## Glutaredoxin (PF3D7_0306300) in Plasmodium falciparum

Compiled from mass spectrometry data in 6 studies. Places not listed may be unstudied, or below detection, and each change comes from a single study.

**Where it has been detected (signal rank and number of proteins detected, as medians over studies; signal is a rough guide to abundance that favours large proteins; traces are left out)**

  asexual blood stage (Plasmodium falciparum with Homo sapiens); no. 280 of 5900 (1 study)
  cultured cells; no. 310 of 3800 (2 studies, 130 to 490)
  stage V gametocytes; no. 290 of 2300 (1 study)
  cultured cells (Plasmodium falciparum with Homo sapiens); no. 1500 of 2500 (1 study)

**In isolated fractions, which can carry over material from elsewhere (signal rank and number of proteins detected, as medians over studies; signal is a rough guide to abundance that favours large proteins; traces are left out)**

  gametocytes, 25-35% sucrose fraction; no. 170 of 1600 (1 study)
  gametocytes, 35-45% sucrose fraction; no. 200 of 1700 (1 study)
  gametocytes, 45-60% sucrose fraction; no. 210 of 1700 (1 study)